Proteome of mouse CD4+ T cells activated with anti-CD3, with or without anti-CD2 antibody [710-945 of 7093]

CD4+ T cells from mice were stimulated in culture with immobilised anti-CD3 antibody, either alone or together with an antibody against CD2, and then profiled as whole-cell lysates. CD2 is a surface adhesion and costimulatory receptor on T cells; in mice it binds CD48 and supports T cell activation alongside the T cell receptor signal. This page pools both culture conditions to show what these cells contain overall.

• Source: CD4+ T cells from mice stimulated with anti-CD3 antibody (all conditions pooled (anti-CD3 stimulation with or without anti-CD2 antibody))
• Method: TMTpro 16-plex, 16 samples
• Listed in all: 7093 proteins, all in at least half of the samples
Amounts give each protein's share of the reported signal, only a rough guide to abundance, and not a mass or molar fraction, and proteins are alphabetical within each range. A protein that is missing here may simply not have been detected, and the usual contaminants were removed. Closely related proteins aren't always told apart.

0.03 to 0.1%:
• Acaca, Acetyl-CoA carboxylase 1
• Acads, Short-chain specific acyl-CoA dehydrogenase, mitochondrial
• Adk, Adenosine kinase
• Ak2, Adenylate kinase 2, mitochondrial
• Aldh4a1, Delta-1-pyrroline-5-carboxylate dehydrogenase, mitochondrial
• Ankrd44, Serine/threonine-protein phosphatase 6 regulatory ankyrin repeat subunit B
• Ap2b1, AP-2 complex subunit beta
• Ap2m1, AP-2 complex subunit mu
• Apeh, Acylamino-acid-releasing enzyme
• Atad2, ATPase family AAA domain-containing protein 2
• Atad3a, ATPase family AAA domain-containing protein 3A
• Atp1b3, Sodium/potassium-transporting ATPase subunit beta-3
• Atp5pd, ATP synthase peripheral stalk subunit d, mitochondrial
• B2m, Beta-2-microglobulin
• B4galnt1, Beta-1,4 N-acetylgalactosaminyltransferase 1
• Bcat2, Branched-chain-amino-acid aminotransferase, mitochondrial
• Bdh1, D-beta-hydroxybutyrate dehydrogenase, mitochondrial
• Btf3, Transcription factor BTF3
• Capza1, F-actin-capping protein subunit alpha-1
• Cbx3, Chromobox protein homolog 3
• Cd4, T-cell surface glycoprotein CD4
• Cdc73, Parafibromin
• Celf2, CUGBP Elav-like family member 2
• Cmtr1, Cap-specific mRNA (nucleoside-2'-O-)-methyltransferase 1
• Cnp, 2',3'-cyclic-nucleotide 3'-phosphodiesterase
• Copg1, Coatomer subunit gamma-1
• Coro1c, Coronin-1C
• Cpsf6, Cleavage and polyadenylation specificity factor subunit 6
• Cstf2, Cleavage stimulation factor subunit 2
• Ctnnbl1, Beta-catenin-like protein 1
• Ctps2, CTP synthase 2
• Ctsd, Cathepsin D
• Cul3, Cullin-3
• Dbnl, Drebrin-like protein
• Ddx27, Probable ATP-dependent RNA helicase DDX27
• Ddx6, Probable ATP-dependent RNA helicase DDX6
• Dgka, Diacylglycerol kinase alpha
• Dnaja2, DnaJ homolog subfamily A member 2
• Dnm1l, Dynamin-1-like protein
• Dnmt3a, DNA (cytosine-5)-methyltransferase 3A
• Dnttip2, Deoxynucleotidyltransferase terminal-interacting protein 2
• Echs1, Enoyl-CoA hydratase, mitochondrial
• Eif2a, Eukaryotic translation initiation factor 2A
• Eif3i, Eukaryotic translation initiation factor 3 subunit I
• Eif3m, Eukaryotic translation initiation factor 3 subunit M
• Eif4b, Eukaryotic translation initiation factor 4B
• Eif5, Eukaryotic translation initiation factor 5
• Elp1, Elongator complex protein 1
• Erp29, Endoplasmic reticulum resident protein 29
• Etfb, Electron transfer flavoprotein subunit beta
• Ewsr1, RNA-binding protein EWS
• Exosc10, Exosome complex component 10
• Fh, Fumarate hydratase, mitochondrial
• Fip1l1, Pre-mRNA 3'-end-processing factor FIP1
• Fkbp5, Peptidyl-prolyl cis-trans isomerase FKBP5
• Fryl, FRY like transcription coactivator
• Ftl1, Ferritin light chain 1
• Fus, RNA-binding protein FUS
• Gak, Cyclin-G-associated kinase
• Gbp5, Guanylate-binding protein 5
• Gemin5, Gem-associated protein 5
• Gfpt1, Glutamine--fructose-6-phosphate aminotransferase [isomerizing] 1
• Gimap8, GTPase IMAP family member 8
• Git2, GIT ArfGAP 2
• Glod4, Glyoxalase domain-containing protein 4
• Gls, Glutaminase kidney isoform, mitochondrial
• Gnb2, Guanine nucleotide-binding protein G(I)/G(S)/G(T) subunit beta-2
• Grk2, Beta-adrenergic receptor kinase 1
• Gsr, Glutathione reductase, mitochondrial
• H1-4, Histone H1.4
• Hadh, Hydroxyacyl-coenzyme A dehydrogenase, mitochondrial
• Hdac1, Histone deacetylase 1
• Hectd1, E3 ubiquitin-protein ligase HECTD1
• Helz2, 3'-5' exoribonuclease HELZ2
• Hmox2, Heme oxygenase 2
• Hnrnpa0, Heterogeneous nuclear ribonucleoprotein A0
• Hnrnpll, Heterogeneous nuclear ribonucleoprotein L-like
• Hspa4l, Heat shock 70 kDa protein 4L
• Idh2, Isocitrate dehydrogenase [NADP], mitochondrial
• Idh3b, Isocitrate dehydrogenase
• Igf2r, Cation-independent mannose-6-phosphate receptor
• Impa1, Inositol monophosphatase 1
• Lcp2, Lymphocyte cytosolic protein 2
• Lnpep, Leucyl-cystinyl aminopeptidase
• Lonp1, Lon protease homolog, mitochondrial
• Lrba, Lipopolysaccharide-responsive and beige-like anchor protein
• Luc7l2, Putative RNA-binding protein Luc7-like 2
• Luc7l3, Luc7-like protein 3
• Mad1l1, Mitotic spindle assembly checkpoint protein MAD1
• Mapk1, Mitogen-activated protein kinase 1
• Morc3, MORC family CW-type zinc finger protein 3
• Mrto4, mRNA turnover protein 4 homolog
• Mtap, S-methyl-5'-thioadenosine phosphorylase
• Mtx2, Metaxin-2
• Mycbp2, E3 ubiquitin-protein ligase MYCBP2
• Nans, N-acetylneuraminate-9-phosphate synthase
• Ncapd2, Condensin complex subunit 1
• Nckap1l, Nck-associated protein 1-like
• Nfkb2, Nuclear factor NF-kappa-B p100 subunit
• Niban1, Protein Niban 1
• Npepps, Puromycin-sensitive aminopeptidase
• Nrdc, Nardilysin
• Nucb1, Nucleobindin-1
• Nudc, Nuclear migration protein nudC
• Nup107, Nuclear pore complex protein Nup107
• P10404, MLV-related proviral Env polyprotein
• Pabpc4, Polyadenylate-binding protein
• Pak1ip1, p21-activated protein kinase-interacting protein 1
• Pcca, Propionyl-CoA carboxylase alpha chain, mitochondrial
• Pdcd4, Programmed cell death protein 4
• Pdlim1, PDZ and LIM domain protein 1
• Pgam1, Phosphoglycerate mutase 1
• Pgm1, Phosphoglucomutase-1
• Phb1, Prohibitin 1
• Pik3cd, Phosphatidylinositol 4,5-bisphosphate 3-kinase catalytic subunit delta isoform
• Pnpt1, Polyribonucleotide nucleotidyltransferase 1, mitochondrial
• Ppp1ca, Serine/threonine-protein phosphatase PP1-alpha catalytic subunit
• Ppp1r18, Phostensin
• Ppp5c, Serine/threonine-protein phosphatase 5
• Prkcd, Protein kinase C delta type
• Prpf19, Pre-mRNA-processing factor 19
• Prpf4, U4/U6 small nuclear ribonucleoprotein Prp4
• Psat1, Phosphoserine aminotransferase
• Psma2, Proteasome subunit alpha type-2
• Psmb4, Proteasome subunit beta type-4
• Psmb8, Proteasome subunit beta type-8
• Psmc4, 26S proteasome regulatory subunit 6B
• Psmd12, 26S proteasome non-ATPase regulatory subunit 12
• Psmd6, 26S proteasome non-ATPase regulatory subunit 6
• Psme2, Proteasome activator complex subunit 2
• Rab11b/Rab11a, Ras-related protein Rab-11B
• Rab14, Ras-related protein Rab-14
• Rassf2, Ras association domain-containing protein 2
• Rbbp6, E3 ubiquitin-protein ligase RBBP6
• Rbm22, Pre-mRNA-splicing factor RBM22
• Ripor2, Rho family-interacting cell polarization regulator 2
• Rpl13, Large ribosomal subunit protein eL13
• Rpl17, Large ribosomal subunit protein uL22
• Rpl26, Large ribosomal subunit protein uL24
• Rpl30, Large ribosomal subunit protein eL30
• Rpl35a, Large ribosomal subunit protein eL33
• Rpl9, Large ribosomal subunit protein uL6
• Rpn2, Dolichyl-diphosphooligosaccharide--protein glycosyltransferase subunit 2
• Rps5, Small ribosomal subunit protein uS7
• Rps6, Small ribosomal subunit protein eS6
• Sdhb, Succinate dehydrogenase [ubiquinone] iron-sulfur subunit, mitochondrial
• Sec23b, Protein transport protein Sec23B
• Sec23ip, SEC23-interacting protein
• Sec24c, SEC24 homolog C, COPII coat complex component
• Set, Protein SET
• Sf3a3, Splicing factor 3A subunit 3
• Sfxn1, Sideroflexin-1
• Sgpl1, Sphingosine-1-phosphate lyase 1
• Sltm, SAFB-like transcription modulator
• Smarce1, SWI/SNF-related matrix-associated actin-dependent regulator of chromatin subfamily E member 1
• Snrpa, U1 small nuclear ribonucleoprotein A
• Snw1, SNW domain-containing protein 1
• Snx1, Sorting nexin-1
• Snx2, Sorting nexin-2
• Srprb, Signal recognition particle receptor subunit beta
• St13, Hsc70-interacting protein
• Stk26, Serine/threonine-protein kinase 26
• Suclg1, Succinate--CoA ligase [ADP/GDP-forming] subunit alpha, mitochondrial
• Sugt1, Protein SGT1 homolog
• Tap2, Antigen peptide transporter 2
• Thop1, Thimet oligopeptidase
• Thumpd1, THUMP domain-containing protein 1
• Timm44, Mitochondrial import inner membrane translocase subunit TIM44
• Tmod3, Tropomodulin-3
• Tomm34, Mitochondrial import receptor subunit TOM34
• Tpm4, Tropomyosin alpha-4 chain
• Tra2b, Transformer-2 protein homolog beta
• Twf2, Twinfilin-2
• U2surp, U2 snRNP-associated SURP motif-containing protein
• Ubr5, E3 ubiquitin-protein ligase UBR5
• Ufl1, E3 UFM1-protein ligase 1
• Uhrf1, E3 ubiquitin-protein ligase UHRF1
• Uqcrc1, Cytochrome b-c1 complex subunit 1, mitochondrial
• Vps35, Vacuolar protein sorting-associated protein 35
• Wdr3, WD repeat-containing protein 3
• Wdr43, WD repeat-containing protein 43
• Xab2, Pre-mRNA-splicing factor SYF1
• Xpo5, Exportin-5
• Xpo7, Exportin-7
• Zc3h18, Zinc finger CCCH domain-containing protein 18

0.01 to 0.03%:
• Acot9/Acot10, Acyl-coenzyme A thioesterase 9, mitochondrial
• Aifm1, Apoptosis-inducing factor 1, mitochondrial
• Ak3, GTP:AMP phosphotransferase AK3, mitochondrial
• Ankhd1, Ankyrin repeat and KH domain containing 1
• Bptf, Bromodomain PHD finger transcription factor
• Bub3, Mitotic checkpoint protein BUB3
• Casp1, Caspase-1
• Cat, Catalase
• Ccdc88b, Coiled-coil domain-containing protein 88B
• Cops4, COP9 signalosome complex subunit 4
• Coro1b, Coronin-1B
• Ctr9, RNA polymerase-associated protein CTR9 homolog
• Ddost, Dolichyl-diphosphooligosaccharide--protein glycosyltransferase 48 kDa subunit
• Dhx38, Pre-mRNA-splicing factor ATP-dependent RNA helicase PRP16
• Dido1, Death-inducer obliterator 1
• Dnaja1, DnaJ homolog subfamily A member 1
• Dnajc7, DnaJ homolog subfamily C member 7
• Erp44, Endoplasmic reticulum resident protein 44
• Etfa, Electron transfer flavoprotein subunit alpha, mitochondrial
• Fen1, Flap endonuclease 1
• G3bp1, Ras GTPase-activating protein-binding protein 1
• Gpd1l, Glycerol-3-phosphate dehydrogenase 1-like protein
• H1-1, Histone H1.1
• Hmgn2, Non-histone chromosomal protein HMG-17
• Iigp1, Interferon-inducible GTPase 1
• Itpr3, Inositol 1,4,5-trisphosphate-gated calcium channel ITPR3
• Khdrbs1, KH domain-containing, RNA-binding, signal transduction-associated protein 1
• Ktn1, Kinectin
• Mark2, Serine/threonine-protein kinase MARK2
• Napa, Alpha-soluble NSF attachment protein
• Ndufa9, NADH dehydrogenase [ubiquinone] 1 alpha subcomplex subunit 9, mitochondrial
• Nub1, NEDD8 ultimate buster 1
• Nup188, Nucleoporin NUP188
• Nup88, Nuclear pore complex protein Nup88
• Opa1, Dynamin-like GTPase OPA1, mitochondrial
• Pcnt, Pericentrin
• Ppp2ca, Serine/threonine-protein phosphatase 2A catalytic subunit alpha isoform
• Prpf3, U4/U6 small nuclear ribonucleoprotein Prp3
• Prps1, Ribose-phosphate pyrophosphokinase 1
• Rpl36, Large ribosomal subunit protein eL36
• Rps21, Small ribosomal subunit protein eS21
• Slfn1, Schlafen family member 1
• Stag1, Cohesin subunit SA-1
• Stim1, Stromal interaction molecule 1
• Tbl3, Transducin beta-like protein 3
• Traf3ip3, TRAF3-interacting JNK-activating modulator
• Ubap2l, Ubiquitin-associated protein 2-like
• Utp15, U3 small nucleolar RNA-associated protein 15 homolog
• Vasp, Vasodilator-stimulated phosphoprotein
• Xrcc5, X-ray repair cross-complementing protein 5
• Zyx, Zyxin